Rattus norvegicus Kdm5c ([histone H3]-trimethyl-L-lysine(4) demethylase) [A0A0G2K897]

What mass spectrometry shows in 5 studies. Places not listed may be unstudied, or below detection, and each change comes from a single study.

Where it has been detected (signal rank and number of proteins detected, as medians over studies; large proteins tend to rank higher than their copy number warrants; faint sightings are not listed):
- heart primordium  no. 2200 of 7200 (1 study)
- INS-1 cells  no. 2200 of 5000 (1 study)
- primitive heart tube  no. 2900 of 7100 (1 study)
- INS-1E cells  no. 4500 of 10000 (1 study)

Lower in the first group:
- rat INS-1E insulinoma cells; thapsigargin 200 nM (16 h) vs untreated: 1.9-fold (n=2)
- rat INS-1E insulinoma cells; thapsigargin 200 nM (24 h) vs untreated: 2-fold (n=2)

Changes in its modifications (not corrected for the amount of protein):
- S1353 phosphorylation (V9GW19): rat cardiac cells in an in vitro model of myocardial hypertrophy and fibrosis; myocardial hypertrophy and fibrosis model vs control: 1.7-fold lower (n=3)